**scu – 3-hydroxyacyl-CoA dehydrogenase type-2 in Drosophila melanogaster [O18404]**

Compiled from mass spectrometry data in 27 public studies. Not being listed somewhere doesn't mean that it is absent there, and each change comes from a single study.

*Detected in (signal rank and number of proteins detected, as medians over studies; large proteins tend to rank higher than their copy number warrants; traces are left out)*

- embryo; rank 67 of 1600 (1 study)
- head; rank 130 of 4600 (4 studies, 84 to 170)
- trachea; rank 70 of 700 (1 study)
- flight muscle; rank 130 of 2200 (1 study)
- prepupa; rank 230 of 6900 (1 study)
- S2 cells; rank 100 of 1400 (1 study)
- S2 cells (Drosophila melanogaster with Cricket paralysis virus); rank 110 of 1400 (1 study)
- larva; rank 240 of 5100 (2 studies, 83 to 400)
- testis; rank 260 of 5700 (1 study)
- whole body; rank 220 of 3100 (3 studies, 150 to 250)
- S2R+ cells; rank 280 of 4200 (1 study)
- midgut; rank 190 of 1400 (3 studies, 160 to 250)
- female reproductive tract; rank 420 of 1700 (1 study)
- male accessory gland; rank 510 of 1500 (1 study)
- preblastoderm embryo extract; rank 1200 of 2500 (1 study)

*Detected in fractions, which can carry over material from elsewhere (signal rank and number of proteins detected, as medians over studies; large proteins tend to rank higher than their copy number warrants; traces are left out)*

- L2-4 cells, soluble nuclear extract; rank 43 of 3800 (1 study)
- L2-4 cells, chromatin; rank 80 of 3400 (1 study)
- S2 cells, lipid droplets; rank 160 of 4100 (1 study)
- L2-4 cells, membranes; rank 160 of 3900 (1 study)
- embryo, nucleus; rank 160 of 3600 (1 study)
- brain, mitochondria; rank 170 of 2000 (1 study)
- L2-4 cells, final pellet; rank 210 of 3300 (1 study)
- L2-4 cells, cytoplasm; rank 360 of 3300 (1 study)
- Kc167 cells, nucleus; rank 420 of 3600 (1 study)

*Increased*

- POLγ exonuclease-deficient mtDNA mutator vs tamas wild-type control, in fat body of third instar Drosophila melanogaster larvae: 1.8-fold (n=4)
- P. entomophila infection (6 h) vs uninfected, in dissected guts of adult male Drosophila melanogaster: 1.9-fold (n=5)
- P. entomophila infection (16 h) vs uninfected, in dissected guts of adult male Drosophila melanogaster: 2.1-fold (n=5)
- P. entomophila infection (16 h) vs uninfected, in dissected guts of adult female Drosophila melanogaster: 2.7-fold (n=5)

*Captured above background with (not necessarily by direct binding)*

- Golgi Mgat2-TurboID vs cytosolic V5-TurboID labeling, in NeutrAvidin pull-downs of biotinylated proteins from fat body of Drosophila melanogaster larvae 6 h after wing imaginal disc ablation: 2.1-fold (n=3)
- ER BirA*G3-ER vs cytosolic V5-TurboID labeling, in NeutrAvidin pull-downs of biotinylated proteins from fat body of Drosophila melanogaster larvae 6 h after wing imaginal disc ablation: 2.8-fold (n=3)
- ER BirA*G3-ER vs cytosolic V5-TurboID labeling, in NeutrAvidin pull-downs of biotinylated proteins from fat body of Drosophila melanogaster larvae 0 h after wing imaginal disc ablation: 2.6-fold (n=3)
- formaldehyde crosslinked vs non-crosslinked, in oligo-dT polyA+ RNA pull-downs from Drosophila S2 cells: 28-fold (n=3)

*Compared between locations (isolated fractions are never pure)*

- jump muscle vs flight muscle, in Drosophila melanogaster: 2.7-fold lower (n=2)